## MON2 Protein MON2 homolog, Macaca fascicularis [A0A2K5X5T7]

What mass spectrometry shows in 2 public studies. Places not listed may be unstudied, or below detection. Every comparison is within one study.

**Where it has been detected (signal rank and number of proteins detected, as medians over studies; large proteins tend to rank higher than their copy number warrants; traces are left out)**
spinal cord	no. 2300 of 5200 (1 study)
cerebral cortex	no. 2800 of 5300 (1 study)
liver	no. 2600 of 4300 (1 study)